Arabidopsis thaliana At4g02360 (T14P8.17)

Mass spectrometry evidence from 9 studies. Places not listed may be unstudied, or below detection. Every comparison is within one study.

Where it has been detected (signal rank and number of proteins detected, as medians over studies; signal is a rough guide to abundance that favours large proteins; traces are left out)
* dry seed [#360 of 2800 (1 study)]
* seed [#320 of 1400 (3 studies, 210 to 550)]
* root [#4200 of 6600 (3 studies, 2300 to 4800)]

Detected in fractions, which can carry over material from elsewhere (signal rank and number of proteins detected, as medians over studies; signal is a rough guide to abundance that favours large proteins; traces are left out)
* seed, monosomes [#870 of 6300 (1 study)]
* seed, polysomes [#1200 of 6400 (1 study)]

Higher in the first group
* roots of Arabidopsis thaliana Col-0 seedlings | 300 mM mannitol vs control, 24 h | 1.8x (n=4)
* seeds of Arabidopsis thaliana accession Cvi-0 | imbibed (48 h) vs after-ripened seeds, monosomal fraction | 1.9x (n=3)
* 12-day-old Arabidopsis thaliana seedlings | snap33-1 mutant vs wild type | 4.7x (n=3)

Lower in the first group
* roots of 14-day-old Arabidopsis thaliana seedlings grown on MS Gelzan plates | proUBQ10::sfGFP-MfnG (OMY-producing) vs wild type | 2x (n=3)